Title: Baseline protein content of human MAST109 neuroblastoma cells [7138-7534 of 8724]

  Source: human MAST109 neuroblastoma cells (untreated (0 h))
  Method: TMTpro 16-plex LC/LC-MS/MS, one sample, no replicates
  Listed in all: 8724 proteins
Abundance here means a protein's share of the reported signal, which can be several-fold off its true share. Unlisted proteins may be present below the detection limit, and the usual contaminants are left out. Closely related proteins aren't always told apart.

rank	gene	protein name	amount (ppm)
7138	DCAF15	DDB1- and CUL4-associated factor 15	6.4
7139	NCEH1	Neutral cholesterol ester hydrolase 1	6.4
7140	SCAMP5_75287980_89aa		6.4
7141	MBNL3	Muscleblind-like protein 3	6.4
7142	HASPIN	Serine/threonine-protein kinase haspin	6.4
7143	MTBP	Mdm2-binding protein	6.4
7144	BTD	Biotinidase	6.4
7145	SMAD3	Mothers against decapentaplegic homolog 3	6.4
7146	STBD1	Starch-binding domain-containing protein 1	6.4
7147	FRMD4B	FERM domain-containing protein 4B	6.4
7148	GMIP	GEM-interacting protein	6.4
7149	PALB2	Partner and localizer of BRCA2	6.4
7150	ANO10	Anoctamin-10	6.4
7151	JUN	Transcription factor Jun	6.4
7152	OTULIN	Ubiquitin thioesterase otulin	6.4
7153	ZFPM1	Zinc finger protein ZFPM1	6.4
7154	CLVS1	Clavesin-1	6.4
7155	PDCD2L	Programmed cell death protein 2-like	6.4
7156	ITGA3	Integrin alpha-3	6.4
7157	MYRIP	Rab effector MyRIP	6.4
7158	ZCCHC17	Zinc finger CCHC domain-containing protein 17	6.3
7159	C12orf43	Protein CUSTOS	6.3
7160	SYVN1	E3 ubiquitin-protein ligase synoviolin	6.3
7161	PLPPR4	Phospholipid phosphatase-related protein type 4	6.3
7162	C19orf25	UPF0449 protein C19orf25	6.3
7163	PLEKHG4B	Pleckstrin homology domain-containing family G member 4B	6.3
7164	MAGEE1	Melanoma-associated antigen E1	6.3
7165	REPS2	RalBP1-associated Eps domain-containing protein 2	6.3
7166	FNTA	Protein farnesyltransferase/geranylgeranyltransferase type-1 subunit alpha	6.3
7167	MIGA2	Mitoguardin 2	6.3
7168	TRAFD1	TRAF-type zinc finger domain-containing protein 1	6.3
7169	PAXIP1	PAX-interacting protein 1	6.3
7170	ZFTA	Zinc finger translocation-associated protein	6.3
7171	TXNRD2	Thioredoxin reductase 2, mitochondrial	6.3
7172	ZNF768	Zinc finger protein 768	6.3
7173	WDR24	GATOR2 complex protein WDR24	6.2
7174	TMEM68	DGAT1/2-independent enzyme synthesizing storage lipids	6.2
7175	SPIN2B	Spindlin-2B	6.2
7176	EYA3	Protein phosphatase EYA3	6.2
7177	KRT19	Keratin, type I cytoskeletal 19	6.2
7178	VLDLR	Very low-density lipoprotein receptor	6.2
7179	TULP4	Tubby-related protein 4	6.2
7180	CST3	Cystatin-C	6.2
7181	MFSD6	Major facilitator superfamily domain-containing protein 6	6.2
7182	SLC12A7	Solute carrier family 12 member 7	6.2
7183	IPO13	Importin-13	6.2
7184	RAB3IP	Rab-3A-interacting protein	6.2
7185	FBRSL1	Fibrosin-1-like protein	6.2
7186	NAPRT	Nicotinate phosphoribosyltransferase	6.2
7187	NRXN2	Neurexin-2	6.2
7188	PENK	Proenkephalin-A	6.2
7189	DOC2A	Double C2-like domain-containing protein alpha	6.2
7190	TIMP3	Metalloproteinase inhibitor 3	6.2
7191	ACADS	Short-chain specific acyl-CoA dehydrogenase, mitochondrial	6.2
7192	NDST3	Bifunctional heparan sulfate N-deacetylase/N-sulfotransferase 3	6.2
7193	NEDD4	E3 ubiquitin-protein ligase NEDD4	6.2
7194	B4DTE0	cDNA FLJ57587, highly similar to Synapsin-3	6.2
7195	TAF13	Transcription initiation factor TFIID subunit 13	6.2
7196	DUS2	tRNA-dihydrouridine(20) synthase [NAD(P)+]-like	6.2
7197	GRIP2	Glutamate receptor-interacting protein 2	6.1
7198	NHS	Actin remodeling regulator NHS	6.1
7199	LLGL2	LLGL scribble cell polarity complex component 2	6.1
7200	KIAA1958	Uncharacterized protein KIAA1958	6.1
7201	PCDHB3	Protocadherin beta-3	6.1
7202	MTMR10	Myotubularin-related protein 10	6.1
7203	DENND4A	C-myc promoter-binding protein	6.1
7204	FLJ00268	FLJ00268 protein	6.1
7205	FLRT3	Leucine-rich repeat transmembrane protein FLRT3	6.1
7206	SCN3A	Sodium channel protein type 3 subunit alpha	6.1
7207	PLEKHG2	Pleckstrin homology domain-containing family G member 2	6.1
7208	CALCA	Calcitonin gene-related peptide 1	6.1
7209	RFX1	MHC class II regulatory factor RFX1	6.1
7210	CDH11	Cadherin-11	6.1
7211	TPST1	Protein-tyrosine sulfotransferase 1	6.1
7212	CTU2	Cytoplasmic tRNA 2-thiolation protein 2	6.1
7213	PROX2	Prospero homeobox protein 2	6.1
7214	DKFZp434B2119	2-phosphoxylose phosphatase 1	6.1
7215	NPTX2	Neuronal pentraxin-2	6.1
7216	TMEM104	Transmembrane protein 104	6.1
7217	TNFAIP1	BTB/POZ domain-containing adapter for CUL3-mediated RhoA degradation protein 2	6.1
7218	RHOF	Rho-related GTP-binding protein RhoF	6
7219	RBCK1	RanBP-type and C3HC4-type zinc finger-containing protein 1	6
7220	SFMBT2	Scm-like with four MBT domains protein 2	6
7221	CYB5R2	NADH-cytochrome b5 reductase 2	6
7222	RAB25	Ras-related protein Rab-25	6
7223	PNMA1	Paraneoplastic antigen Ma1	6
7224	CAPG	Macrophage-capping protein	6
7225	ZNF430	Zinc finger protein 430	6
7226	NPC2	NPC intracellular cholesterol transporter 2	6
7227	PIGU	GPI-anchor transamidase component PIGU	6
7228	STARD3	StAR-related lipid transfer protein 3	6
7229	OTUD5	OTU domain-containing protein 5	6
7230	ABCC2	ATP-binding cassette sub-family C member 2	6
7231	COL4A2	Collagen alpha-2(IV) chain	6
7232	FBXO28	F-box only protein 28	6
7233	MYCBP	c-Myc-binding protein	6
7234	VASN	Vasorin	6
7235	KIAA1217	Sickle tail protein homolog	6
7236	TRPC4AP	Short transient receptor potential channel 4-associated protein	6
7237	SV2C	Synaptic vesicle glycoprotein 2C	6
7238	E2F4	Transcription factor E2F4	6
7239	NHERF2	Na(+)/H(+) exchange regulatory cofactor NHE-RF2	6
7240	PRKRIP1	PRKR-interacting protein 1	6
7241	FAM83H	Protein FAM83H	6
7242	DYNC2I2	Cytoplasmic dynein 2 intermediate chain 2	6
7243	MZT2B	Mitotic-spindle organizing protein 2B	6
7244	TMEM198	Transmembrane protein 198	6
7245	EPHA4	Ephrin type-A receptor 4	6
7246	MAPDA	N6-Methyl-AMP deaminase	6
7247	DLX5	Homeobox protein DLX-5	6
7248	PIGA	Phosphatidylinositol N-acetylglucosaminyltransferase subunit A	6
7249	COQ8B	Atypical kinase COQ8B, mitochondrial	6
7250	B7Z2G3	cDNA FLJ53317, highly similar to Band 4.1-like protein 3	6
7251	MEGF8	Multiple epidermal growth factor-like domains protein 8	6
7252	LPCAT3	Lysophospholipid acyltransferase 5	5.9
7253	ZMYM6	Zinc finger MYM-type protein 6	5.9
7254	EMC4	ER membrane protein complex subunit 4	5.9
7255	PDIA2	Protein disulfide-isomerase A2	5.9
7256	VPS37C	Vacuolar protein sorting-associated protein 37C	5.9
7257	BAIAP2	BAR/IMD domain-containing adapter protein 2	5.9
7258	CLUAP1	Clusterin-associated protein 1	5.9
7259	POP4	Ribonuclease P protein subunit p29	5.9
7260	KIFC3	Kinesin-like protein KIFC3	5.9
7261	EFR3B	Protein EFR3 homolog B	5.9
7262	DNAJC16	DnaJ homolog subfamily C member 16	5.9
7263	HCN3	Potassium/sodium hyperpolarization-activated cyclic nucleotide-gated channel 3	5.9
7264	NPTXR	Neuronal pentraxin receptor	5.9
7265	HEBP2	Heme-binding protein 2	5.9
7266	IFT57	Intraflagellar transport protein 57 homolog	5.9
7267	CCDC77	Coiled-coil domain-containing protein 77	5.9
7268	MTSS2	Protein MTSS 2	5.9
7269	B4E098	Nucleolar protein 16	5.9
7270	NOTCH3	Neurogenic locus notch homolog protein 3	5.9
7271	VMA22	Vacuolar ATPase assembly protein VMA22	5.9
7272	CNTN4	Contactin-4	5.9
7273	KLHL11	Kelch-like protein 11	5.9
7274	CLN6	Ceroid-lipofuscinosis neuronal protein 6	5.9
7275	QSOX2	Sulfhydryl oxidase 2	5.9
7276	RAB3IL1	Guanine nucleotide exchange factor for Rab-3A	5.9
7277	PBX1	Pre-B-cell leukemia transcription factor 1	5.8
7278	ZMAT3	Zinc finger matrin-type protein 3	5.8
7279	ERMP1	Endoplasmic reticulum metallopeptidase 1	5.8
7280	SLC19A1	Reduced folate transporter	5.8
7281	MAP3K2	Mitogen-activated protein kinase kinase kinase 2	5.8
7282	SLC35E1	Solute carrier family 35 member E1	5.8
7283	ERCC4	DNA repair endonuclease XPF	5.8
7284	SLF1	SMC5-SMC6 complex localization factor protein 1	5.8
7285	B3KTW7	cDNA FLJ38880 fis, clone MESAN2015401, highly similar to Homo sapiens ribulose-5-phosphate-epimerase	5.8
7286	TMEM94	Transmembrane protein 94	5.8
7287	ERCC8	DNA excision repair protein ERCC-8	5.8
7288	HUS1	Checkpoint protein HUS1	5.8
7289	VKORC1L1	Vitamin-K-epoxide reductase (warfarin-sensitive)	5.8
7290	PTPRF	Receptor-type tyrosine-protein phosphatase F	5.8
7291	MEF2A	Myocyte-specific enhancer factor 2A	5.8
7292	FAM219A	Protein FAM219A	5.8
7293	GINS1	DNA replication complex GINS protein PSF1	5.8
7294	RBIS	Ribosomal biogenesis factor	5.8
7295	ANK1	Ankyrin-1	5.8
7296	PXN	Paxillin	5.8
7297	IP6K1	Inositol hexakisphosphate kinase 1	5.8
7298	SFT2D3	Vesicle transport protein SFT2C	5.8
7299	ZNF616	Zinc finger protein 616	5.8
7300	CDK4	Cyclin-dependent kinase 4	5.8
7301	CC2D2A	Coiled-coil and C2 domain-containing protein 2A	5.8
7302	SNX33	Sorting nexin-33	5.8
7303	ZNF580	Zinc finger protein 580	5.7
7304	CLMN	Calmin	5.7
7305	BTBD2	BTB/POZ domain-containing protein 2	5.7
7306	MAP2K5	Dual specificity mitogen-activated protein kinase kinase 5	5.7
7307	SENP3	Sentrin-specific protease 3	5.7
7308	TAC3	Tachykinin-3	5.7
7309	Q9P1D2	PRO2472	5.7
7310	ZNHIT2	Zinc finger HIT domain-containing protein 2	5.7
7311	FARP2	FERM, ARHGEF and pleckstrin domain-containing protein 2	5.7
7312	FAM185A	Protein FAM185A	5.7
7313	QTRT1	Queuine tRNA-ribosyltransferase catalytic subunit 1	5.7
7314	RBBP8	DNA endonuclease RBBP8	5.7
7315	CCNY	Cyclin-Y	5.7
7316	SUV39H1	Histone-lysine N-methyltransferase SUV39H1	5.7
7317	PIK3AP1	Phosphoinositide 3-kinase adapter protein 1	5.7
7318	VTI1B	Vesicle transport through interaction with t-SNAREs homolog 1B	5.7
7319	TYW1	S-adenosyl-L-methionine-dependent tRNA 4-demethylwyosine synthase TYW1	5.7
7320	TRAK1	Trafficking kinesin-binding protein 1	5.7
7321	TRPC4	Short transient receptor potential channel 4	5.7
7322	NOTCH2	Neurogenic locus notch homolog protein 2	5.7
7323	KCTD17	BTB/POZ domain-containing protein KCTD17	5.7
7324	METAP1D	Methionine aminopeptidase 1D, mitochondrial	5.7
7325	RPGR	X-linked retinitis pigmentosa GTPase regulator	5.7
7326	BCL11A	BCL11 transcription factor A	5.7
7327	DCUN1D2	DCN1-like protein 2	5.7
7328	FLYWCH1	FLYWCH-type zinc finger-containing protein 1	5.7
7329	PLD1	Phospholipase D1	5.7
7330	ATXN1L	Ataxin-1-like	5.7
7331	ELAPOR2	Endosome/lysosome-associated apoptosis and autophagy regulator family member 2	5.7
7332	SLC2A13	Proton myo-inositol cotransporter	5.6
7333	GABRA3	Gamma-aminobutyric acid receptor subunit alpha-3	5.6
7334	SLC30A1	Proton-coupled zinc antiporter SLC30A1	5.6
7335	K7ENM7	Zinc finger protein 284	5.6
7336	ZSCAN25	Zinc finger and SCAN domain-containing protein 25	5.6
7337	PCDHAC2	Protocadherin alpha-C2	5.6
7338	BLOC1S3	Biogenesis of lysosome-related organelles complex 1 subunit 3	5.6
7339	ZFX	Zinc finger X-chromosomal protein	5.6
7340	JADE3	Protein Jade-3	5.6
7341	STARD7	StAR-related lipid transfer protein 7, mitochondrial	5.6
7342	NAALAD2	N-acetylated-alpha-linked acidic dipeptidase 2	5.6
7343	DPYD	Dihydropyrimidine dehydrogenase [NADP(+)]	5.6
7344	MINDY1	Ubiquitin carboxyl-terminal hydrolase MINDY-1	5.6
7345	AASS	Alpha-aminoadipic semialdehyde synthase, mitochondrial	5.6
7346	PAN3	PAN2-PAN3 deadenylation complex subunit PAN3	5.6
7347	CNOT6	CCR4-NOT transcription complex subunit 6	5.6
7348	MUS81	Structure-specific endonuclease subunit MUS81	5.6
7349	RILPL1	RILP-like protein 1	5.6
7350	SLF2	SMC5-SMC6 complex localization factor protein 2	5.6
7351	CDYL2	Chromodomain Y-like protein 2	5.6
7352	SERPINB8	Serpin B8	5.6
7353	TPPP3	Tubulin polymerization-promoting protein family member 3	5.6
7354	TFAP4	Transcription factor AP-4	5.6
7355	MBOAT2	Membrane-bound glycerophospholipid O-acyltransferase 2	5.6
7356	EIF4EBP2	Eukaryotic translation initiation factor 4E-binding protein 2	5.6
7357	SLC27A2	Long-chain fatty acid transport protein 2	5.6
7358	PCDHB11	Protocadherin beta-11	5.6
7359	NEK3	Serine/threonine-protein kinase Nek3	5.6
7360	FBN1	Fibrillin-1	5.6
7361	DCLK3	Serine/threonine-protein kinase DCLK3	5.6
7362	MON1A	Vacuolar fusion protein MON1 homolog A	5.6
7363	PBXIP1	Pre-B-cell leukemia transcription factor-interacting protein 1	5.6
7364	SNRNP48	U11/U12 small nuclear ribonucleoprotein 48 kDa protein	5.6
7365	AP2S1	AP-2 complex subunit sigma	5.6
7366	PHC3	Polyhomeotic-like protein 3	5.5
7367	STXBP5	Syntaxin-binding protein 5	5.5
7368	MRM2	rRNA methyltransferase 2, mitochondrial	5.5
7369	ROGDI	Protein rogdi homolog	5.5
7370	KBTBD8	Kelch repeat and BTB domain-containing protein 8	5.5
7371	PRKD2	Serine/threonine-protein kinase D2	5.5
7372	FAM89B	Leucine repeat adapter protein 25	5.5
7373	MAP3K1	Mitogen-activated protein kinase kinase kinase 1	5.5
7374	ZNF253	Zinc finger protein 253	5.5
7375	ANKRD46	Ankyrin repeat domain-containing protein 46	5.5
7376	ADGRA3	Adhesion G protein-coupled receptor A3	5.5
7377	SCNM1	Sodium channel modifier 1	5.5
7378	TXNIP	Thioredoxin-interacting protein	5.5
7379	ABTB3	Ankyrin repeat- and BTB/POZ domain-containing protein 3	5.5
7380	VPS28	Vacuolar protein sorting-associated protein 28 homolog	5.5
7381	GPANK1	G patch domain and ankyrin repeat-containing protein 1	5.5
7382	CACNA1B	Voltage-dependent N-type calcium channel subunit alpha-1B	5.5
7383	DPP8	Dipeptidyl peptidase 8	5.5
7384	DNAL1	Dynein axonemal light chain 1	5.5
7385	ZNF250	Zinc finger protein 250	5.5
7386	MID1	E3 ubiquitin-protein ligase Midline-1	5.5
7387	CECR2	Chromatin remodeling regulator CECR2	5.5
7388	B4DUE5	cDNA FLJ58245, highly similar to Receptor-type tyrosine-protein phosphatase epsilon	5.5
7389	ASF1B	Histone chaperone ASF1B	5.5
7390	TACC1	Transforming acidic coiled-coil-containing protein 1	5.5
7391	PIP4P1	Type 1 phosphatidylinositol 4,5-bisphosphate 4-phosphatase	5.5
7392	PTCH1	Protein patched homolog 1	5.5
7393	GPCPD1	Glycerophosphocholine phosphodiesterase GPCPD1	5.5
7394	GASK1B	Golgi-associated kinase 1B	5.5
7395	MPHOSPH9	M-phase phosphoprotein 9	5.4
7396	BCL7C	B-cell CLL/lymphoma 7 protein family member C	5.4
7397	WDR62	WD repeat-containing protein 62	5.4
7398	AMDHD2	N-acetylglucosamine-6-phosphate deacetylase	5.4
7399	FASTKD3	FAST kinase domain-containing protein 3, mitochondrial	5.4
7400	DAGLB	Diacylglycerol lipase-beta	5.4
7401	NPW	Neuropeptide W	5.4
7402	CDAN1	Codanin-1	5.4
7403	WRAP53	Telomerase Cajal body protein 1	5.4
7404	PLXNB3	Plexin-B3	5.4
7405	INPP5E	Phosphatidylinositol polyphosphate 5-phosphatase type IV	5.4
7406	GNPTAB	N-acetylglucosamine-1-phosphotransferase subunits alpha/beta	5.4
7407	B4E3L5	cDNA FLJ54656, highly similar to Aryl hydrocarbon receptor nuclear translocator	5.4
7408	PECR	Peroxisomal trans-2-enoyl-CoA reductase	5.4
7409	WDR53	WD repeat-containing protein 53	5.4
7410	RALGPS2	Ras-specific guanine nucleotide-releasing factor RalGPS2	5.4
7411	ZNHIT3	Zinc finger HIT domain-containing protein 3	5.4
7412	AKIRIN2	Akirin-2	5.4
7413	DNAJC14	DnaJ homolog subfamily C member 14	5.4
7414	SERPINF1	Pigment epithelium-derived factor	5.4
7415	CEP68	Centrosomal protein of 68 kDa	5.4
7416	CSNK1G2	Casein kinase I isoform gamma-2	5.4
7417	APBA3	Amyloid-beta A4 precursor protein-binding family A member 3	5.4
7418	ANGPTL2	Angiopoietin-related protein 2	5.4
7419	EPHX1	Epoxide hydrolase 1	5.4
7420	NUDT8	Mitochondrial coenzyme A diphosphatase NUDT8	5.4
7421	STX4	Syntaxin-4	5.4
7422	C16orf72_9186075_140aa		5.4
7423	SLC8A2	Sodium/calcium exchanger 2	5.4
7424	PPP2R3A	Serine/threonine-protein phosphatase 2A regulatory subunit B'' subunit alpha	5.4
7425	RYBP	RING1 and YY1-binding protein	5.4
7426	MCAM	Cell surface glycoprotein MUC18	5.4
7427	ARMC5	Armadillo repeat-containing protein 5	5.3
7428	ATP13A3	Cation-transporting ATPase	5.3
7429	SMAD2	Mothers against decapentaplegic homolog 2	5.3
7430	FBXL17	F-box/LRR-repeat protein 17	5.3
7431	MNT	Max-binding protein MNT	5.3
7432	CLIP4	CAP-Gly domain-containing linker protein 4	5.3
7433	DLC1	Rho GTPase-activating protein 7	5.3
7434	ABHD14B	Putative protein-lysine deacylase ABHD14B	5.3
7435	POLI	DNA polymerase iota	5.3
7436	ZFAND6	AN1-type zinc finger protein 6	5.3
7437	SLC4A3	Anion exchange protein 3	5.3
7438	C1D	Nuclear nucleic acid-binding protein C1D	5.3
7439	CPNE4	Copine-4	5.3
7440	HEXD	Hexosaminidase D	5.3
7441	CDK19	Cyclin-dependent kinase 19	5.3
7442	HELZ2	3'-5' exoribonuclease HELZ2	5.3
7443	CCDC61	Centrosomal protein CCDC61	5.3
7444	STRADA	STE20-related kinase adapter protein alpha	5.3
7445	GTF2IRD2	General transcription factor II-I repeat domain-containing protein 2A	5.3
7446	BCAT2	Branched-chain-amino-acid aminotransferase, mitochondrial	5.3
7447	POM121B	Putative nuclear envelope pore membrane protein POM 121B	5.3
7448	BBS9	Protein PTHB1	5.3
7449	DERL1	Derlin-1	5.3
7450	SHARPIN	Sharpin	5.3
7451	ALKBH8	tRNA (carboxymethyluridine(34)-5-O)-methyltransferase ALKBH8	5.3
7452	BCKDK	Branched-chain alpha-ketoacid dehydrogenase kinase	5.2
7453	MIDN	Midnolin	5.2
7454	TRIM35	E3 ubiquitin-protein ligase TRIM35	5.2
7455	TOMM40L	Mitochondrial import receptor subunit TOM40B	5.2
7456	BCAP29	B-cell receptor-associated protein 29	5.2
7457	FASTKD1	FAST kinase domain-containing protein 1, mitochondrial	5.2
7458	ZNF865	Zinc finger protein 865	5.2
7459	PITPNM2	Membrane-associated phosphatidylinositol transfer protein 2	5.2
7460	PLIN2	Perilipin-2	5.2
7461	NCKIPSD	NCK-interacting protein with SH3 domain	5.2
7462	DAPK3	Death-associated protein kinase 3	5.2
7463	MFHAS1	Malignant fibrous histiocytoma-amplified sequence 1	5.2
7464	CTSF	Cathepsin F	5.2
7465	STK25	Serine/threonine-protein kinase 25	5.2
7466	BTBD7	BTB/POZ domain-containing protein 7	5.2
7467	A0A4D5RA86	Annexin	5.2
7468	SGSM1	Small G protein signaling modulator 1	5.2
7469	EPHA7	Ephrin type-A receptor 7	5.2
7470	BTN3A1	Butyrophilin subfamily 3 member A1	5.2
7471	SDR39U1	Epimerase family protein SDR39U1	5.2
7472	ZBTB38	Zinc finger and BTB domain-containing protein 38	5.2
7473	B4DXZ7	cDNA FLJ59000, highly similar to Homo sapiens SCY1-like 1 (SCYL1), mRNA	5.2
7474	HMGCLL1	3-hydroxy-3-methylglutaryl-CoA lyase, cytoplasmic	5.2
7475	NMRAL1	NmrA-like family domain-containing protein 1	5.2
7476	CLN5	Ceroid-lipofuscinosis neuronal protein 5	5.1
7477	KBTBD4	Kelch repeat and BTB domain-containing protein 4	5.1
7478	SGO2	Shugoshin 2	5.1
7479	ZBTB8OS	Protein archease	5.1
7480	ANKS6	Ankyrin repeat and SAM domain-containing protein 6	5.1
7481	ING5	Inhibitor of growth protein 5	5.1
7482	BUD31	Protein BUD31 homolog	5.1
7483	ZNF354C	Zinc finger protein 354C	5.1
7484	TIGD3	Tigger transposable element-derived protein 3	5.1
7485	FAN1	Fanconi-associated nuclease 1	5.1
7486	RTL8A	Retrotransposon Gag-like protein 8A	5.1
7487	SGO1	Shugoshin 1	5.1
7488	ANKRD13D	Ankyrin repeat domain-containing protein 13D	5.1
7489	ANAPC4	Anaphase-promoting complex subunit 4	5.1
7490	TGIF2LX	Homeobox protein TGIF2LX	5.1
7491	PCDHB14	Protocadherin beta-14	5.1
7492	GRAMD1B	Protein Aster-B	5.1
7493	ZBTB24	Zinc finger and BTB domain-containing protein 24	5.1
7494	DONSON	Protein downstream neighbor of Son	5.1
7495	GIGYF1	GRB10-interacting GYF protein 1	5.1
7496	SERPINB9	Serpin B9	5.1
7497	RBM20	RNA-binding protein 20	5.1
7498	RNF112	RING finger protein 112	5.1
7499	B3GNT2	N-acetyllactosaminide beta-1,3-N-acetylglucosaminyltransferase 2	5.1
7500	PIGT	GPI-anchor transamidase component PIGT	5.1
7501	FAM120C	Constitutive coactivator of PPAR-gamma-like protein 2	5.1
7502	ZNF407	Zinc finger protein 407	5.1
7503	INPP5B	Type II inositol 1,4,5-trisphosphate 5-phosphatase	5.1
7504	GUCY1A1	Guanylate cyclase soluble subunit alpha-1	5.1
7505	B3KY99	cDNA FLJ16244 fis, clone HCHON2000508, highly similar to TBC1 domain family member 2	5.1
7506	UXS1	UDP-glucuronic acid decarboxylase 1	5.1
7507	ZMAT5	Zinc finger matrin-type protein 5	5.1
7508	GGACT	Gamma-glutamylaminecyclotransferase	5.1
7509	R3HDM2	R3H domain-containing protein 2	5
7510	ODAD2	Outer dynein arm-docking complex subunit 2	5
7511	ZNF217	Zinc finger protein 217	5
7512	COL1A1	Collagen alpha-1(I) chain	5
7513	NQO2	Ribosyldihydronicotinamide dehydrogenase [quinone]	5
7514	TRMT13	tRNA:m(4)X modification enzyme TRM13 homolog	5
7515	ARL15	ADP-ribosylation factor-like protein 15	5
7516	CLYBL	Citramalyl-CoA lyase, mitochondrial	5
7517	TM9SF1	Transmembrane 9 superfamily member 1	5
7518	ERCC6	DNA excision repair protein ERCC-6	5
7519	ETS1	Protein C-ets-1	5
7520	RASSF8	Ras association domain-containing protein 8	5
7521	ZNF746	Zinc finger protein 746	5
7522	RERE	Arginine-glutamic acid dipeptide repeats protein	5
7523	CLSTN1	Calsyntenin-1	5
7524	AK9	Adenylate kinase 9	5
7525	PUSL1	tRNA pseudouridine synthase-like 1	5
7526	SCFD2	Sec1 family domain-containing protein 2	5
7527	RTL5	Retrotransposon Gag-like protein 5	5
7528	TM7SF2	Delta(14)-sterol reductase TM7SF2	5
7529	ZNF33B	Zinc finger protein 33B	5
7530	GNG3	Guanine nucleotide-binding protein G(I)/G(S)/G(O) subunit gamma-3	5
7531	FAM200C	Protein FAM200C	5
7532	C2orf72	Uncharacterized protein C2orf72	5
7533	FOXO3B	Forkhead box protein O3B	5
7534	RBPMS	RNA-binding protein with multiple splicing	5